**Plasmodium falciparum serine--tRNA ligase (PF3D7_0717700)**

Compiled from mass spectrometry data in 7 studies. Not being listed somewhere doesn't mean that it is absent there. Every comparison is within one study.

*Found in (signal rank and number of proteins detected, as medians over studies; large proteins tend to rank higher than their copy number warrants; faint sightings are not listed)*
asexual blood stage (Plasmodium falciparum with Homo sapiens): #330 of 5900 (1 study)
cultured cells: #330 of 3800 (2 studies, 280 to 380)
stage V gametocytes: #300 of 2300 (1 study)
cultured cells (Plasmodium falciparum with Homo sapiens): #1200 of 2500 (1 study)
gametocytes: #1700 of 4300 (1 study)

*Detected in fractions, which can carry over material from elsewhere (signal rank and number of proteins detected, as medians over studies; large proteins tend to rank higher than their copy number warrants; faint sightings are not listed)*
gametocytes, 25-35% sucrose fraction: #410 of 1600 (1 study)

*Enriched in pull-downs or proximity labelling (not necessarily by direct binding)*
PfSAMS-GFP-BirA pull-down vs wild-type NF54 control pull-down [streptavidin pull-downs from schizont-stage Plasmodium falciparum NF54 parasites cultured in human erythrocytes]: 3-fold (n=3)